Title: groEL, Chaperonin GroEL in Pseudomonas aeruginosa

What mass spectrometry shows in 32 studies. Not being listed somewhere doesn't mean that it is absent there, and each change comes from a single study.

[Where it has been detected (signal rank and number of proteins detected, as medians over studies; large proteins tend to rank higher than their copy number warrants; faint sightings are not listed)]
  cultured cells (Pseudomonas aeruginosa with Pseudomonas phage WCHPA-P1); #1 of 3400 (1 study)
  cultured cells; #2 of 2400 (21 studies, middle half 1 to 5)
  pellicle biofilm; #2 of 1800 (1 study)
  intracellular in epithelial cells (Pseudomonas aeruginosa with Homo sapiens); #6 of 4200 (1 study)
  cultured cells (Pseudomonas aeruginosa with Pseudomonas phage phiKZ); #10 of 3000 (2 studies, 2 to 19)

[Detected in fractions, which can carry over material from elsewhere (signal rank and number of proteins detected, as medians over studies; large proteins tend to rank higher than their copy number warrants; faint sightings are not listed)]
  cultured cells, membranes; #5 of 3600 (1 study)
  cultured cells, extracellular vesicles; #4 of 1500 (2 studies, 1 to 7)
  cultured cells, soluble fraction; #6 of 2200 (1 study)
  cultured cells, culture medium; #10 of 440 (3 studies, 3 to 17)
  cultured cells, cell surface; #40 of 930 (1 study)
  cultured cells, polyphosphate granule-enriched pellet; #42 of 720 (1 study)

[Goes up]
  Pseudomonas aeruginosa clinical isolate LESlike1 grown in cation-adjusted Mueller-Hinton broth; tobramycin (2 h) vs untreated 2 h control: 1.6-fold (n=4)

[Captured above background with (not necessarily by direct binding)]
  total lysate of Pseudomonas aeruginosa PAO1; CyC32yne probe pull-down vs DMSO control pull-down: 3.7-fold (n=3)